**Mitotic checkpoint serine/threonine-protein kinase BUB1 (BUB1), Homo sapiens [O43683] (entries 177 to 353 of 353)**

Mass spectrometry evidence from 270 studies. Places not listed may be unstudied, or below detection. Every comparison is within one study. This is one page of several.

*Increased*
- pitavastatin plus GGPP vs pitavastatin alone, in BRAF-inhibitor resistant cells, in human K029A melanoma cells: 2.1× (n=3)
- G2 phase vs G1 phase, in human K562 cells separated by centrifugal elutriation: 1.7× (n=3)
- squamous cell carcinoma vs adenocarcinoma, in early-stage non-small cell lung cancer tumours: 1.4× (n=32)
- large cell carcinoma vs adenocarcinoma, in early-stage non-small cell lung cancer tumours: 1.5× (n=22)
- large cell neuroendocrine carcinoma vs adenocarcinoma, in early-stage non-small cell lung cancer tumours: 1.9× (n=10)
- talazoparib (50 nM, 48 h) vs DMSO, in human MEL202 uveal melanoma cells with SF3B1 R625G mutation: 1.5× (n=3)
- wheldone (1 µM, 24 h) vs DMSO, in human OV231 ovarian cancer cells: 1.9× (n=3)
- wheldone (1 µM, 24 h) vs DMSO, in human OVCAR3 ovarian cancer cells: 1.7× (n=3)
- VZV infection (30 h) vs uninfected, in human SK-N-BE2 neuroblastoma cells: quantified only in VZV 30 h (n=4)
- 500 nM decitabine vs untreated, in human SKOV3-IP1 ovarian cancer cells: quantified only in decitabine (n=3)
- tRNALeu(TAA) transfection vs no tRNA, both with 100 nM camptothecin, in human TOV-112D ovarian cancer cells treated with transfection reagent: 1.6× (n=3)
- Nutlin-3a (24 h) vs DMSO, in RFX7 knock-out cells, in human U2OS osteosarcoma cells: 2× (n=10)
- olaparib vs DMSO, both ARH3 knockout with 90 min H2O2, in chromatin fraction of human U2OS ARH3 knockout cells: 2.1× (n=4)

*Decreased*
- 6 Gy irradiation (48 h) vs untreated, in PBRM1 knockout cells, in human 1BR3-hTERT immortalized fibroblasts: 5.8× (n=2)
- vemurafenib (24 h) vs untreated, in human A375 melanoma cells: quantified only in untreated (n=3)
- gefitinib (48 h) vs untreated, both with control siRNA, in human A431 epidermoid carcinoma cells: 1.7× (n=3)
- gefitinib (48 h) vs untreated, both with BCL6 siRNA, in human A431 epidermoid carcinoma cells: 1.3× (n=3)
- cisplatin vs dimethylformamide vehicle, in human A549 lung carcinoma cells: 2.2× (n=5)
- SARS-CoV-2 infection (24 h) vs uninfected, in human A549-ACE2 cells: 1.4× (n=2)
- shRPL3 with RPL3L expression vs parental RPL3-expressing cells, both with doxycycline for 8 days, in human AC16 cardiomyocyte cell line cells: 1.5× (n=3)
- cortical organoids (IDMA medium) vs undifferentiated iPSCs, in 10-week cortical organoids differentiated from human induced pluripotent stem cells vs human induced pluripotent stem cells (UCLiOO017-A-1 line): quantified only in iPSC (n=3)
- Torin vs DMSO, in cultured human cells (FamC set): 1.5× (n=4)
- Torin vs DMSO, in cultured human cells (FamB set): 1.6× (n=4)
- FBL knockdown vs scrambled control, 96 h, in cultured human cells: 1.4× (n=3)
- embryoid body differentiation vs undifferentiated stem cells, in embryoid bodies differentiated from human H9 embryonic stem cells vs human H9 embryonic stem cells: 2× (n=3)
- embryoid body differentiation vs undifferentiated stem cells, in embryoid bodies differentiated from human HS980 embryonic stem cells vs human HS980 embryonic stem cells: 2.2× (n=3)
- 5 µM FRB44 vs untreated, in patient-derived GNS166 glioma stem cells cultured as adherent neural stem cell cultures: 3.7× (n=4)
- 5 µM FRB56 vs untreated, in patient-derived GNS166 glioma stem cells cultured as adherent neural stem cell cultures: quantified only in Control (n=4)
- gefitinib-resistant HCC827/GR vs parental HCC827, in human HCC827 lung adenocarcinoma cells: quantified only in HCC827 parental (n=3)
- auxin-induced UPF1 depletion (18 h) vs DMSO, in human HCT116 cells with auxin-inducible degron-tagged UPF1: 1.6× (n=5)
- BI03058451 (1 µM, 24 h) vs DMSO, in human HEK293 cells: 1.6× (n=3)
- cycloheximide (100 µg/ml, 24 h) vs DMSO, in human HEK293 cells: 1.8× (n=3)
- CC-885 (1 µM, 24 h) vs DMSO, in human HEK293 cells: 1.6× (n=3)
- cysteine-free medium vs complete medium (24 h), in human HEK293T cells: 1.5× (n=4)
- acetaminophen plus interleukin-6 vs interleukin-6 alone, in human HepG2 hepatoma cells: 1.6× (n=3)
- diclofenac plus interleukin-6 vs interleukin-6 alone, in human HepG2 hepatoma cells: 1.7× (n=3)
- acetaminophen vs DMSO vehicle, in human HepG2 hepatoma cells: 2.1× (n=3)
- diclofenac vs DMSO vehicle, in human HepG2 hepatoma cells: 1.8× (n=3)
- narciclasine (24 h) vs DMSO, in human HMC3 microglial cells: 2.1× (n=3)
- RSL3 vs vehicle (DMSO), in human HT-1080 fibrosarcoma cells: 1.6× (n=3)
- PHD2 and GSTP1 double knockout vs control, in human HT29 colorectal cancer cells: 2.7× (n=3)
- replicative senescent vs proliferative, both ATP-supplemented, in NP-40-insoluble fraction of human IMR90 lung fibroblasts: 1.9× (n=4)
- Inflachromene (5 days) vs untreated, in proliferative early-passage human IMR90 lung fibroblasts: quantified only in untreated (n=3)
- DMAG-17 (3 days) vs untreated, in proliferative early-passage human IMR90 lung fibroblasts: 1.9× (n=3)
- hydrogen peroxide (2 h, lysed 24 h later) vs untreated, in proliferative early-passage human IMR90 lung fibroblasts: quantified only in untreated (n=3)
- replicative senescence vs proliferative cells, in human IMR90 lung fibroblasts: 1.8× (n=4)
- induced hepatocytes vs iPSCs, both control, in induced hepatocytes differentiated from human iPSCs in culture vs human induced pluripotent stem cells: quantified only in iPSC control (n=5)
- Ngn2-induced neurons (18 days) vs hiPSCs, in human hiPSC-derived Ngn2-induced neurons vs human hiPSCs: 19× (n=2)
- day 2 vs day 0 of neuronal differentiation, in H9 human embryonic stem cells differentiating into induced neurons by NGN2 induction: 1.8× (n=2)
- day 4 vs day 0 of neuronal differentiation, in H9 human embryonic stem cells differentiating into induced neurons by NGN2 induction: 4.3× (n=2)
- day 6 vs day 0 of neuronal differentiation, in H9 human embryonic stem cells differentiating into induced neurons by NGN2 induction: 4× (n=2)
- day 8 vs day 0 of neuronal differentiation, in H9 human embryonic stem cells differentiating into induced neurons by NGN2 induction: 6.5× (n=2); this study has 2 more such comparisons
- 9 days of differentiation vs undifferentiated iPSCs, in human iPSC-derived NGN2-induced glial-free excitatory neurons (igNeurons) differentiated from iPSCs: quantified only in iPSC day 0 (n=3)
- day 40 neurons vs undifferentiated iPSCs, in human iPSC-derived NGN2-induced glial-free excitatory neurons (igNeurons) differentiated from iPSCs: quantified only in iPSC day 0 (n=3)
- day 7 of neuronal induction vs undifferentiated iPSCs, in human iPSC-derived cells carrying doxycycline-inducible NGN2, cultured feeder-free: quantified only in iPSC (n=3)
- day 14 of neuronal induction vs undifferentiated iPSCs, in human iPSC-derived cells carrying doxycycline-inducible NGN2, cultured feeder-free: quantified only in iPSC (n=3)
- day 60 vs day 5 of maturation, wild type, in human iPSC-derived cardiomyocytes: quantified only in WT day 5 (n=3)
- day 60 vs day 5 of maturation, cTnC D65A mutant, in human iPSC-derived cardiomyocytes: quantified only in D65A day 5 (n=3)
- day 17 of differentiation vs day 0, in human induced pluripotent stem cells differentiated into keratinocytes in culture: 5× (n=5)
- day 3 of neuronal differentiation vs undifferentiated iPSCs, in human KOLF2.1J iPSCs differentiated into neurons in culture: 4.3× (n=5)
- day 7 of neuronal differentiation vs undifferentiated iPSCs, in human KOLF2.1J iPSCs differentiated into neurons in culture: 9.6× (n=5)
- day 10 of neuronal differentiation vs undifferentiated iPSCs, in human KOLF2.1J iPSCs differentiated into neurons in culture: 13× (n=5)
- day 14 of neuronal differentiation vs undifferentiated iPSCs, in human KOLF2.1J iPSCs differentiated into neurons in culture: 3.3× (n=5); this study has 2 more such comparisons
- day 3 vs day 0 of doxycycline-induced NGN3 differentiation, in human NGN3-inducible iPSC-derived neurons (NGN3m line) differentiated in culture: 2× (n=3)
- day 5 vs day 0 of doxycycline-induced NGN3 differentiation, in human NGN3-inducible iPSC-derived neurons (NGN3m line) differentiated in culture: quantified only in Day 0 (n=3)
- day 5 vs day 3 of doxycycline-induced NGN3 differentiation, in human NGN3-inducible iPSC-derived neurons (NGN3m line) differentiated in culture: quantified only in Day 3 (n=3)
- day 4 of differentiation vs day 0 iPSCs, in human Ff-I01 iPSCs differentiated into hepatocyte-like cells in 2D culture: 3.8× (n=2)
- day 7 of differentiation vs day 0 iPSCs, in human Ff-I01 iPSCs differentiated into hepatocyte-like cells in 2D culture: 4.6× (n=3)
- day 9 of differentiation vs day 0 iPSCs, in human Ff-I01 iPSCs differentiated into hepatocyte-like cells in 2D culture: 3.9× (n=3)
- day 11 of differentiation vs day 0 iPSCs, in human Ff-I01 iPSCs differentiated into hepatocyte-like cells in 2D culture: 8× (n=3); this study has 3 more such comparisons
- pitavastatin (24 h) vs DMSO, in BRAF-inhibitor resistant cells, in human K029A melanoma cells: 1.9× (n=3)
- chronic BRAF-inhibitor resistant vs parental, both DMSO-treated, in human K029A melanoma cells: 1.4× (n=3)
- pitavastatin (24 h) vs DMSO, in LacZ-expressing cells, in chronically BRAF-inhibitor adapted human K029A melanoma cells: 1.7× (n=3)
- imatinib-resistant ImR vs parental K562, both drug-free, in human K562 chronic myeloid leukemia cells and their imatinib-resistant derivative ImR: 1.4× (n=4)
- CD44 siRNA knockdown vs control, in human MDA-MB-231 breast cancer cells: 1.5× (n=3)
- palbociclib (7 days) vs DMSO, in serum-containing medium, in human MDA-MB-231 breast cancer cells: 2.6× (n=2)
- palbociclib (7 days) vs DMSO, serum-free medium for the last 24 h, in human MDA-MB-231 breast cancer cells: 2.3× (n=3)
- JPH203 vs untreated, in human MIA PaCa-2 pancreatic cancer cells: 2.2× (n=3)
- palbociclib (24 h) vs DMSO, in human MM.1S multiple myeloma cells: 2.2× (n=2)
- YKL-06-102 (24 h) vs DMSO, in human MM.1S multiple myeloma cells: 1.9× (n=2)
- dexamethasone vs solvent control, in human MM1.S multiple myeloma cells: 1.7× (n=4)
- E14 (1 µM, 18 h) vs DMSO, in human MM.1S multiple myeloma cells: 2.3× (n=4)
- IFN-γ (48 h) vs no IFN-γ, both with negative control siRNA, in human NCI-H1944 lung adenocarcinoma cells: 1.4× (n=3)
- IFN-γ (24 h) vs no IFN-γ, both with PTP4A1 siRNA, in human NCI-H1944 lung adenocarcinoma cells: 1.4× (n=3)
- IFN-γ (48 h) vs no IFN-γ, both with PTP4A1 siRNA, in human NCI-H1944 lung adenocarcinoma cells: 1.8× (n=3)
- doxycycline-induced CDS2 knockout vs DMSO vehicle, in human OMM2.5 uveal melanoma cells expressing Cas9 with a doxycycline-inducible CDS2 sgRNA: 3× (n=3)
- RMC-7977 (24 h) vs DMSO, in human PANC-1 pancreatic cancer cells: 2.9× (n=3)
- RMC-7977 (168 h) vs DMSO, in human PANC-1 pancreatic cancer cells: 3.2× (n=3)
- 5 uM brequinar (24 h) vs DMSO, in human PaTu-8902 pancreatic cancer cells: 1.3× (n=3)
- 500 nM brequinar (7 days) vs DMSO, in human PaTu-8902 pancreatic cancer cells: 1.4× (n=3)
- 5 uM brequinar (7 days) vs DMSO, in human PaTu-8902 pancreatic cancer cells: 1.5× (n=3)
- 5 uM brequinar (24 h) vs DMSO, in human PaTu-8988T pancreatic cancer cells: 1.6× (n=3)
- differentiation for 10 days vs undifferentiated, wild type, in human SH-SY5Y neuroblastoma cells: quantified only in WT undifferentiated (n=3)
- CDS2 knockout vs control sgRNA, in human SK-MEL-2 melanoma cells: 1.7× (n=4)
- 4 days vs 0 min of differentiation, in human pluripotent stem cells differentiating into cerebral organoids: 1.6× (n=4)
- 8 days vs 0 min of differentiation, in human pluripotent stem cells differentiating into cerebral organoids: 1.7× (n=4)
- hypoxia vs normoxia, both at pH 7.4, in human SW1222 colorectal cancer cells: 1.6× (n=3)
- hypoxia vs normoxia, both at pH 6.4, in human SW1222 colorectal cancer cells: 3.7× (n=3)
- acidic pH 6.4 vs pH 7.4, both in hypoxia, in human SW1222 colorectal cancer cells: 2.7× (n=3)
- SW620 vs SW480 cells, in human SW620 colorectal adenocarcinoma cells vs human SW480 colorectal adenocarcinoma cells: 1.6× (n=3)
- Semliki Forest virus infection vs mock, in human THP-1 cells: 2× (n=4)

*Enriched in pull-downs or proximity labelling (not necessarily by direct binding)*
- FLAG-SPSB1 pull-down vs empty vector pull-down, in anti-FLAG pull-downs from human 293FT cells: quantified only in SPSB1 bait (n=4)
- p62 pull-down vs IgG control, untreated cells, in anti-p62 immunoprecipitates from human A549 cells vs IgG control immunoprecipitates from human A549 cells: quantified only in p62 IP untreated (n=4)
- TurboID-SCAPER pull-down vs untagged cells, both with combretastatin A4, in streptavidin pull-downs of biotinylated proteins from human Flp-In T-REx HEK293 cells: quantified only in SCAPER CA4 (n=2)
- BirA*-LSD1 pull-down vs BirA*-NLS, in streptavidin pull-downs from human HEK293T cells transiently expressing BirA* fusion proteins: 6.2× (n=3)
- HDAC1-BirA* pull-down vs BirA*-NLS, in streptavidin pull-downs from human HEK293T cells transiently expressing BirA* fusion proteins: 3.9× (n=3)
- BirA*-CoREST1 pull-down vs BirA*-NLS, in streptavidin pull-downs from human HEK293T cells transiently expressing BirA* fusion proteins: 2.8× (n=3)
- BirA*-PHF21A pull-down vs BirA*-NLS, in streptavidin pull-downs from human HEK293T cells transiently expressing BirA* fusion proteins: 4× (n=3)
- miniTurbo-CSNK1G1 (30 min biotin) vs miniTurbo-V5 alone (60 min biotin), in streptavidin pull-downs from human HEK293T cells: quantified only in CK1γ1 bait (n=3)
- BioID-Myc-EYA4 pull-down vs BioID-Myc alone, in streptavidin pull-downs of biotinylated proteins from human HEK293T cells expressing BioID-Myc constructs: 3.7× (n=4)
- TRMT112-BirA* pull-down vs BirA* alone, in BioID streptavidin pull-downs from human HEK293T cells: 7.1× (n=5)
- TRMT112-BirA* pull-down vs eGFP-BirA*, in BioID streptavidin pull-downs from human HEK293T cells: 4.5× (n=5)
- TurboID::SQSTM1 pull-down vs TurboID alone, in streptavidin pull-downs of biotinylated proteins from human HEK-293T cells transduced with lentiviral constructs: 7.7× (n=4)
- NUDT5 Y74F-3xFlag pull-down vs untagged control pull-down, in anti-FLAG pull-downs from human HEK293T cells: 3.2× (n=3, technical repeats)

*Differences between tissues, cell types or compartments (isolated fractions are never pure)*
- fibroblasts vs iPSCs, in Homo sapiens: 3.8× lower (n=3)
- foreskin fibroblasts vs H9 embryonic stem cells, in Homo sapiens: 1.7× lower (n=3)
- foreskin fibroblasts vs HS980 embryonic stem cells, in Homo sapiens: 2× lower (n=3)
- immortalized HCMEC/D3 cells vs primary HBMVEC, in Homo sapiens: 2.1× higher (n=3)
- HepG2 cells vs PH5CH hepatocytes, in Homo sapiens: 3× lower (n=3)
- HT-29 cells vs iPSCs, in Homo sapiens: 2.3× lower (n=3)

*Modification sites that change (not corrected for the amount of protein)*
- S331 phosphorylation (O43683): 10% serum (10 min) vs untreated, in human DLD-1 cells: 22× lower (n=4)
- S331 phosphorylation (O43683): copanlisib (24 h) vs vehicle control (24 h), in human pancreatic ductal adenocarcinoma cells: 2.2× lower (n=3)
- S331 phosphorylation (O43683): copanlisib plus subasumstat (24 h) vs vehicle control (24 h), in human pancreatic ductal adenocarcinoma cells: 2.2× lower (n=3)
- S411 phosphorylation (O43683): 30 min anti-IgM stimulation vs unstimulated, both with DMSO solvent, in human BL-2 Burkitt lymphoma cells: 1.6× lower (n=2)
- S459 phosphorylation (O43683): HBSS starvation (1 h) vs fed DMEM, in human A549 cells: 2× lower (n=6)
- S459 phosphorylation (O43683): vvDD-IL2 vaccinia virus infection vs mock, in human PANC-1 pancreatic carcinoma cells: 1.6× lower (n=4)
- S459 phosphorylation (O43683): USP7 inhibitor (2 h) vs untreated, in human retinal pigment epithelial cells: 1.4× higher (n=3)
- S459 phosphorylation (O43683): USP7 inhibitor (4 h) vs untreated, in human retinal pigment epithelial cells: 1.9× higher (n=2)
- S459 phosphorylation (O43683): okadaic acid vs untreated, in human retinal pigment epithelial cells: 1.6× higher (n=3)
- S459 phosphorylation (O43683): DYRK1A(WT)-SFB overexpression vs parental, in human RPE-1 retinal pigment epithelial cells: 2.8× lower (n=4)
- S459 phosphorylation (O43683): kinase-dead DYRK1A(K188R)-SFB vs wild-type DYRK1A-SFB overexpression, in human RPE-1 retinal pigment epithelial cells: 3.5× higher (n=4)
- S459 phosphorylation (O43683): 1 day vs 0 min of differentiation, in human pluripotent stem cells differentiating into cerebral organoids: 1.5× lower (n=4)
- S459 phosphorylation (O43683): 4 days vs 0 min of differentiation, in human pluripotent stem cells differentiating into cerebral organoids: 1.8× lower (n=4)
- S459 phosphorylation (O43683): 8 days vs 0 min of differentiation, in human pluripotent stem cells differentiating into cerebral organoids: 1.9× lower (n=4)
- S459 phosphorylation (O43683): LB-100 (4 µM, 12 h) vs untreated, in human SW-480 colorectal adenocarcinoma cells: 2.3× higher (n=4)
- S511 phosphorylation (O43683): okadaic acid vs untreated, in human retinal pigment epithelial cells: 3.3× higher (n=3)
- S563 phosphorylation (O43683): vvDD-IL2 vaccinia virus infection vs mock, in human PANC-1 pancreatic carcinoma cells: 1.4× lower (n=4)
- S563 phosphorylation (O43683): okadaic acid vs untreated, in human retinal pigment epithelial cells: 2.1× higher (n=3)
- S563 phosphorylation (O43683): 8 days vs 0 min of differentiation, in human pluripotent stem cells differentiating into cerebral organoids: 2.4× lower (n=4)
- S563 phosphorylation (O43683): additional 10% serum (10 min) vs untreated, in human SU-DHL-4 cells: 4.8× higher (n=4)
- S593 phosphorylation (O43683): vvDD-IL2 vaccinia virus infection vs mock, in human PANC-1 pancreatic carcinoma cells: 2.2× lower (n=4)
- S593 phosphorylation (O43683): copanlisib (24 h) vs vehicle control (24 h), in human pancreatic ductal adenocarcinoma cells: 2.6× lower (n=3)
- S593 phosphorylation (O43683): copanlisib plus subasumstat (24 h) vs vehicle control (24 h), in human pancreatic ductal adenocarcinoma cells: 2.5× lower (n=3)
- S596 phosphorylation (O43683): SARS-CoV-2 infection (24 h) vs mock, in human A549-ACE2 cells: 1.9× lower (n=3)
- S596 phosphorylation (O43683): 30 min anti-IgM stimulation vs unstimulated, both with DMSO solvent, in human BL-2 Burkitt lymphoma cells: 1.6× higher (n=2)
- S596 phosphorylation (O43683): 10% serum (10 min) vs untreated, in human DLD-1 cells: 2.3× higher (n=4)
- S596 phosphorylation (O43683): orthochromatic stage vs polychromatophilic stage, in FACS-sorted erythroid cells from in vitro differentiation of human CD34+ hematopoietic stem and progenitor cells: 4.9× lower (n=4)
- S596 phosphorylation (O43683): MRTX1257 (24 h) vs DMSO, in human NCI-H358 lung cancer cells: 1.7× lower (n=4)
- S596 phosphorylation (O43683): Salmonella infection (30 min) vs uninfected, in human HCT116 cells: 1.5× higher (n=3)
- S596 phosphorylation (O43683): Salmonella infection for 2 h vs 30 min, in human HCT116 cells: 1.7× lower (n=3)
- S596 phosphorylation (O43683): MRTX1257 (24 h) vs DMSO, in human MIA PaCa-2 pancreatic cancer cells: 1.5× lower (n=4)
- S596 phosphorylation (O43683): copanlisib (24 h) vs vehicle control (24 h), in human pancreatic ductal adenocarcinoma cells: 2.1× lower (n=3)
- S596 phosphorylation (O43683): copanlisib plus subasumstat (24 h) vs vehicle control (24 h), in human pancreatic ductal adenocarcinoma cells: 2.1× lower (n=3)
- S596 phosphorylation (O43683): 1 day vs 0 min of differentiation, in human pluripotent stem cells differentiating into cerebral organoids: 1.5× lower (n=4)
- S596 phosphorylation (O43683): 4 days vs 0 min of differentiation, in human pluripotent stem cells differentiating into cerebral organoids: 1.8× lower (n=4)
- S596 phosphorylation (O43683): 8 days vs 0 min of differentiation, in human pluripotent stem cells differentiating into cerebral organoids: 2.1× lower (n=4)
- S596 phosphorylation (O43683): MRTX1257 (24 h) vs DMSO, in human SW837 colorectal cancer cells: 1.4× lower (n=4)
- S596 phosphorylation (O43683): MRTX1257 (72 h) vs DMSO, in human SW837 colorectal cancer cells: 1.5× lower (n=4)
- S596 phosphorylation (O43683): 10 µM ALGERNON (72 h) vs untreated, in human U251 glioblastoma cells: 1.9× higher (n=4)
- S596 phosphorylation (O43683): trametinib (1 µM, 2 h) vs DMSO, in human WM239a melanoma cells stably expressing BRAF V600E: 2.3× lower (n=4)
- S655 phosphorylation (O43683): MRTX1257 (24 h) vs DMSO, in human NCI-H358 lung cancer cells: 1.8× lower (n=4)
- S655 phosphorylation (O43683): MRTX1257 (24 h) vs DMSO, in human MIA PaCa-2 pancreatic cancer cells: 2.3× lower (n=4)
- S655 phosphorylation (O43683): cisplatin for 24 h vs untreated, V5 control cells, in human OVCAR5 ovarian cancer cells: 2.5× lower (n=4)
- S655 phosphorylation (O43683): cisplatin for 24 h vs untreated, V5-CT45 cells, in human OVCAR5 ovarian cancer cells: 2.1× lower (n=4)
- S655 phosphorylation (O43683): copanlisib (24 h) vs vehicle control (24 h), in human pancreatic ductal adenocarcinoma cells: 2× lower (n=3)
- S655 phosphorylation (O43683): copanlisib plus subasumstat (24 h) vs vehicle control (24 h), in human pancreatic ductal adenocarcinoma cells: 1.9× lower (n=3)
- S655 phosphorylation (O43683): USP7 inhibitor (4 h) vs untreated, in human retinal pigment epithelial cells: 1.4× higher (n=2)
- S655 phosphorylation (O43683): 1 day vs 0 min of differentiation, in human pluripotent stem cells differentiating into cerebral organoids: 1.5× lower (n=4)
- S655 phosphorylation (O43683): 4 days vs 0 min of differentiation, in human pluripotent stem cells differentiating into cerebral organoids: 2× lower (n=4)
- S655 phosphorylation (O43683): 8 days vs 0 min of differentiation, in human pluripotent stem cells differentiating into cerebral organoids: 2.3× lower (n=4)
- S655 phosphorylation (O43683): MRTX1257 (24 h) vs DMSO, in human SW837 colorectal cancer cells: 1.5× lower (n=4)
- S655 phosphorylation (O43683): 10 µM ALGERNON (72 h) vs untreated, in human U251 glioblastoma cells: 1.7× higher (n=4)
- S661 phosphorylation (O43683): activation for 6 h vs unstimulated, in human Jurkat T cells: 1.6× higher (n=3)
- S667 phosphorylation (O43683): 10% serum (10 min) vs untreated, in human BT-474 cells: 5.3× lower (n=4)
- S667 phosphorylation (O43683): 10% serum (10 min) vs untreated, in human DLD-1 cells: 10× higher (n=4)
- T452 phosphorylation (O43683): 10% serum (10 min) vs untreated, in human HaCaT cells: 15× lower (n=4)
- T461 phosphorylation (O43683): MRTX1257 (24 h) vs DMSO, in human MIA PaCa-2 pancreatic cancer cells: 1.9× lower (n=4)